## Glycine max LOC100781643 RmlD-like substrate binding domain-containing protein

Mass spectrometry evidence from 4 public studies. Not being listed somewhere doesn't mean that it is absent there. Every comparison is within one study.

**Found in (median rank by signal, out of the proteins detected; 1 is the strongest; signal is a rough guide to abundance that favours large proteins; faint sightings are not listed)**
* root | #360 of 5500 (1 study)
* radicle | #530 of 3100 (1 study)
* leaf | #1500 of 7200 (1 study)
* alternative protein food | #3000 of 4300 (1 study)

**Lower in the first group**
* 50 mM CaCl2 vs water — radicles of germinating soybean seeds — 2.4× (n=3)